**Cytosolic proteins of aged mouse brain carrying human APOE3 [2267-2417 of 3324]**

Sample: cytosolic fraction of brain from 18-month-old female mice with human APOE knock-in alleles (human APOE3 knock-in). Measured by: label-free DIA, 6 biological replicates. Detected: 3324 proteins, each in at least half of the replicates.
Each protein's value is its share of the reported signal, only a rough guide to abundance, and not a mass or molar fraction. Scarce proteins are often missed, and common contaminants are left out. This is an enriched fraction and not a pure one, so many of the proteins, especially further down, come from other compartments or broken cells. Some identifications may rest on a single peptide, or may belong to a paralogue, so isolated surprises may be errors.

2267. Ech1, Delta(3,5)-Delta(2,4)-dienoyl-CoA isomerase, mitochondrial	33 ppm
2268. Tfrc, Transferrin receptor protein 1	33 ppm
2269. Brcc3, Lys-63-specific deubiquitinase BRCC36	33 ppm
2270. Epb41, Protein 4.1	33 ppm
2271. Ca3, Carbonic anhydrase 3	33 ppm
2272. Commd3, COMM domain-containing protein 3	33 ppm
2273. Nudt21, Cleavage and polyadenylation specificity factor subunit 5	33 ppm
2274. Eif3h, Eukaryotic translation initiation factor 3 subunit H	33 ppm
2275. Arhgap35, Rho GTPase-activating protein 35	33 ppm
2276. Skic8, Superkiller complex protein 8	33 ppm
2277. Dlgap4, Disks large-associated protein 4	33 ppm
2278. Ctnnb1, Catenin beta-1	33 ppm
2279. Golt1b, Vesicle transport protein GOT1B	33 ppm
2280. Nipsnap3b, Protein NipSnap homolog 3B	33 ppm
2281. Micall2, MICAL-like protein 2	33 ppm
2282. Ndufa9, NADH dehydrogenase [ubiquinone] 1 alpha subcomplex subunit 9, mitochondrial	33 ppm
2283. Ralgapb, Ral GTPase-activating protein subunit beta	33 ppm
2284. Ube2j1, Ubiquitin-conjugating enzyme E2 J1	32 ppm
2285. Cryzl1, Quinone oxidoreductase-like protein 1	32 ppm
2286. Acp6, Lysophosphatidic acid phosphatase type 6	32 ppm
2287. Pgbd5, PiggyBac transposable element-derived protein 5	32 ppm
2288. Atl2, Atlastin-2	32 ppm
2289. Armc8, Armadillo repeat-containing protein 8	32 ppm
2290. Mob4, MOB-like protein phocein	32 ppm
2291. Rexo2, Oligoribonuclease, mitochondrial	32 ppm
2292. Nt5c3b, 7-methylguanosine phosphate-specific 5'-nucleotidase	32 ppm
2293. Snrpd1, Small nuclear ribonucleoprotein Sm D1	32 ppm
2294. Rab35, Ras-related protein Rab-35	32 ppm
2295. Usp24, Ubiquitin carboxyl-terminal hydrolase 24	32 ppm
2296. Lysmd2, LysM and putative peptidoglycan-binding domain-containing protein 2	32 ppm
2297. Ube2d1, Ubiquitin-conjugating enzyme E2 D1	32 ppm
2298. Ppp1r12a, Protein phosphatase 1 regulatory subunit 12A	32 ppm
2299. Maob, Amine oxidase [flavin-containing] B	32 ppm
2300. Appl2, DCC-interacting protein 13-beta	32 ppm
2301. Mboat7, Membrane-bound acylglycerophosphatidylinositol O-acyltransferase MBOAT7	32 ppm
2302. Pacs2, Phosphofurin acidic cluster sorting protein 2	32 ppm
2303. Prmt8, Protein arginine N-methyltransferase 8	32 ppm
2304. Tmem205, Transmembrane protein 205	32 ppm
2305. Cd200, OX-2 membrane glycoprotein	32 ppm
2306. Cast, Calpastatin	32 ppm
2307. Ppat, Amidophosphoribosyltransferase	32 ppm
2308. Mgst3, Glutathione S-transferase 3, mitochondrial	32 ppm
2309. Hddc2, 5'-deoxynucleotidase HDDC2	31 ppm
2310. Tmem35a, Novel acetylcholine receptor chaperone	31 ppm
2311. Zfyve1, Zinc finger FYVE domain-containing protein 1	31 ppm
2312. Srp68, Signal recognition particle subunit SRP68	31 ppm
2313. Atg2b, Autophagy-related protein 2 homolog B	31 ppm
2314. Pank4, 4'-phosphopantetheine phosphatase	31 ppm
2315. Iqgap1, Ras GTPase-activating-like protein IQGAP1	31 ppm
2316. Slc1a4, Neutral amino acid transporter A	31 ppm
2317. Snu13, NHP2-like protein 1	31 ppm
2318. Ttpal, Alpha-tocopherol transfer protein-like	31 ppm
2319. Tmx3, Protein disulfide-isomerase TMX3	31 ppm
2320. Sdsl, Serine dehydratase-like	31 ppm
2321. Ppip5k1, Inositol hexakisphosphate and diphosphoinositol-pentakisphosphate kinase 1	31 ppm
2322. Ift22, Intraflagellar transport protein 22 homolog	31 ppm
2323. Bag5, BAG family molecular chaperone regulator 5	31 ppm
2324. Tmem163, Transmembrane protein 163	31 ppm
2325. Ttc7b, Tetratricopeptide repeat protein 7B	31 ppm
2326. Them6, Protein THEM6	31 ppm
2327. Usp47, Ubiquitin carboxyl-terminal hydrolase 47	31 ppm
2328. Dmwd, Dystrophia myotonica WD repeat-containing protein	31 ppm
2329. Thnsl1, Threonine synthase-like 1	31 ppm
2330. Tcp11l1, T-complex protein 11-like protein 1	31 ppm
2331. Aqp4, Aquaporin-4	31 ppm
2332. Ehd4, EH domain-containing protein 4	31 ppm
2333. Pdlim5, PDZ and LIM domain protein 5	31 ppm
2334. Sec24a, Protein transport protein Sec24A	31 ppm
2335. Hycc2, Hyccin 2	30 ppm
2336. S100a16, Protein S100-A16	30 ppm
2337. Fkbp8, Peptidyl-prolyl cis-trans isomerase FKBP8	30 ppm
2338. Dffa, DNA fragmentation factor subunit alpha	30 ppm
2339. Vma21, Vacuolar ATPase assembly integral membrane protein Vma21	30 ppm
2340. Uqcrfs1, Cytochrome b-c1 complex subunit Rieske, mitochondrial	30 ppm
2341. Dpp9, Dipeptidyl peptidase 9	30 ppm
2342. Lnpep, Leucyl-cystinyl aminopeptidase	30 ppm
2343. Eif3m, Eukaryotic translation initiation factor 3 subunit M	30 ppm
2344. Atp6ap2, Renin receptor	30 ppm
2345. Pcp2, Purkinje cell protein 2	30 ppm
2346. Ndufa12, NADH dehydrogenase [ubiquinone] 1 alpha subcomplex subunit 12	30 ppm
2347. Bola2, BolA-like protein 2	30 ppm
2348. Nrxn1, Neurexin-1	30 ppm
2349. Evl, Ena/VASP-like protein	30 ppm
2350. Cacna2d2, Voltage-dependent calcium channel subunit alpha-2/delta-2	30 ppm
2351. Wdr26, WD repeat-containing protein 26	30 ppm
2352. Sephs1, Selenide, water dikinase 1	30 ppm
2353. Vps35l, VPS35 endosomal protein-sorting factor-like	30 ppm
2354. Mical3, [F-actin]-monooxygenase MICAL3	30 ppm
2355. Fga, Fibrinogen alpha chain	30 ppm
2356. Ndufs2, NADH dehydrogenase [ubiquinone] iron-sulfur protein 2, mitochondrial	30 ppm
2357. Fahd1, Oxaloacetate tautomerase FAHD1, mitochondrial	30 ppm
2358. Hcn2, Potassium/sodium hyperpolarization-activated cyclic nucleotide-gated channel 2	30 ppm
2359. C2cd4c, C2 calcium-dependent domain-containing protein 4C	29 ppm
2360. Ptprd, Receptor-type tyrosine-protein phosphatase delta	29 ppm
2361. Dgki, Diacylglycerol kinase iota	29 ppm
2362. Gdap1, Ganglioside-induced differentiation-associated protein 1	29 ppm
2363. Nrbp1, Nuclear receptor-binding protein	29 ppm
2364. Osgep, tRNA N6-adenosine threonylcarbamoyltransferase	29 ppm
2365. Mapk9, Mitogen-activated protein kinase 9	29 ppm
2366. Naprt, Nicotinate phosphoribosyltransferase	29 ppm
2367. Cpped1, Serine/threonine-protein phosphatase CPPED1	29 ppm
2368. Trappc4, Trafficking protein particle complex subunit 4	29 ppm
2369. Pomgnt2, Protein O-linked-mannose beta-1,4-N-acetylglucosaminyltransferase 2	29 ppm
2370. Cntfr, Ciliary neurotrophic factor receptor subunit alpha	29 ppm
2371. Pank2, Pantothenate kinase 2, mitochondrial	29 ppm
2372. Gdpd1, Lysophospholipase D GDPD1	29 ppm
2373. Pmpca, Mitochondrial-processing peptidase subunit alpha	29 ppm
2374. Agap1, Arf-GAP with GTPase, ANK repeat and PH domain-containing protein 1	29 ppm
2375. Surf4, Surfeit locus protein 4	29 ppm
2376. Arhgef9, Rho guanine nucleotide exchange factor 9	29 ppm
2377. Fam241b, Protein FAM241B	29 ppm
2378. Cbr4, 3-oxoacyl-[acyl-carrier-protein] reductase	29 ppm
2379. Tmed2, Transmembrane emp24 domain-containing protein 2	29 ppm
2380. Cmtr1, Cap-specific mRNA (nucleoside-2'-O-)-methyltransferase 1	29 ppm
2381. Reps1, RalBP1-associated Eps domain-containing protein 1	28 ppm
2382. Zer1, Protein zer-1 homolog	28 ppm
2383. Lamp1, Lysosome-associated membrane glycoprotein 1	28 ppm
2384. Dhx30, ATP-dependent RNA helicase DHX30	28 ppm
2385. Polr2h, DNA-directed RNA polymerases I, II, and III subunit RPABC3	28 ppm
2386. Dnajc7, DnaJ homolog subfamily C member 7	28 ppm
2387. Sez6l, Seizure 6-like protein	28 ppm
2388. Agap2, Arf-GAP with GTPase, ANK repeat and PH domain-containing protein 2	28 ppm
2389. Kif3a, Kinesin-like protein KIF3A	28 ppm
2390. Ace, Angiotensin-converting enzyme	28 ppm
2391. Eif2b5, Translation initiation factor eIF2B subunit epsilon	28 ppm
2392. Cstf2, Cleavage stimulation factor subunit 2	28 ppm
2393. Ppp4c, Serine/threonine-protein phosphatase 4 catalytic subunit	28 ppm
2394. Dis3l2, DIS3-like exonuclease 2	28 ppm
2395. Nlgn3, Neuroligin-3	28 ppm
2396. Cdc42bpa, Serine/threonine-protein kinase MRCK alpha	28 ppm
2397. Bcap31, B-cell receptor-associated protein 31	28 ppm
2398. Btbd17, BTB/POZ domain-containing protein 17	28 ppm
2399. Lmtk3, Serine/threonine-protein kinase LMTK3	28 ppm
2400. Immt, MICOS complex subunit Mic60	28 ppm
2401. Bcl2l1, Bcl-2-like protein 1	28 ppm
2402. Fcsk, L-fucose kinase	28 ppm
2403. Mia3, Transport and Golgi organization protein 1 homolog	28 ppm
2404. Yjefn3, YjeF N-terminal domain-containing protein 3	28 ppm
2405. Galk2, N-acetylgalactosamine kinase	28 ppm
2406. Manf, Mesencephalic astrocyte-derived neurotrophic factor	27 ppm
2407. Ptprs, Receptor-type tyrosine-protein phosphatase S	27 ppm
2408. Plppr4, Phospholipid phosphatase-related protein type 4	27 ppm
2409. Xpo5, Exportin-5	27 ppm
2410. Fam114a2, Protein FAM114A2	27 ppm
2411. Psap, Prosaposin	27 ppm
2412. Paox, Peroxisomal N(1)-acetyl-spermine/spermidine oxidase	27 ppm
2413. Vps25, Vacuolar protein-sorting-associated protein 25	27 ppm
2414. Nsmf, NMDA receptor synaptonuclear signaling and neuronal migration factor	27 ppm
2415. Psd, PH and SEC7 domain-containing protein 1	27 ppm
2416. Plxna4, Plexin-A4	27 ppm
2417. Cnpy3, Protein canopy homolog 3	27 ppm